# Pseudomonas aeruginosa fimV Motility hub protein FimV

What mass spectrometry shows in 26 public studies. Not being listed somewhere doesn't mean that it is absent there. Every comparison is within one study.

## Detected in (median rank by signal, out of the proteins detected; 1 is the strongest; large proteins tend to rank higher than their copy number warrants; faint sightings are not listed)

- cultured cells (Pseudomonas aeruginosa with Pseudomonas phage phiKZ)  rank 320 of 3300 (1 study)
- cultured cells  rank 350 of 2600 (21 studies, middle half 310 to 850)
- intracellular in epithelial cells (Pseudomonas aeruginosa with Homo sapiens)  rank 520 of 4200 (1 study)
- cultured cells (Pseudomonas aeruginosa with Pseudomonas phage WCHPA-P1)  rank 810 of 3400 (1 study)

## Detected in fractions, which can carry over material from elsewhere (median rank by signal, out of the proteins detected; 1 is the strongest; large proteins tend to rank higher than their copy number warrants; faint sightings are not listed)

- cultured cells, membranes  rank 200 of 3600 (1 study)
- cultured cells, outer membrane  rank 92 of 490 (1 study)
- cultured cells, cell surface  rank 160 of 930 (1 study)
- cultured cells, extracellular vesicles  rank 310 of 1500 (2 studies, 150 to 480)

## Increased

- carbenicillin (4 h) vs untreated 4 h control — Pseudomonas aeruginosa clinical isolate LESB58 grown in cation-adjusted Mueller-Hinton broth — 1.5-fold (n=4)
- oxaborole-resistant mutant 11 vs wild type — Pseudomonas aeruginosa cultured in LB medium to early stationary phase — 1.5-fold (n=4)